**Rattus norvegicus Jund (Transcription factor JunD) [P52909]**

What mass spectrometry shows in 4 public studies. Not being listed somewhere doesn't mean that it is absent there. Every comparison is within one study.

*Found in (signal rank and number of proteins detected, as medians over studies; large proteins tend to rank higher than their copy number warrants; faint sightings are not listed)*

• INS-1 832/13 cells | #1600 of 3200 (1 study)
• Sertoli cells | #2200 of 4400 (1 study)
• atrial cardiomyocytes | #2400 of 4400 (1 study)

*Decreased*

• iE-DAP with CDX vs iE-DAP alone — rat alveolar macrophage NR8383 cells — 1.9-fold (n=4)